**STK24, non-specific serine/threonine protein kinase in Felis catus**

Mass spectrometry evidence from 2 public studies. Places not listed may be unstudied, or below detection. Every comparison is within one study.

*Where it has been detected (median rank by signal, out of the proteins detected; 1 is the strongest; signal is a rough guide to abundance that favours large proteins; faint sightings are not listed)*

- renal medulla [#1200 of 2400 (1 study)]
- renal cortex [#1300 of 2600 (1 study)]
- oocytes [#1800 of 3200 (1 study)]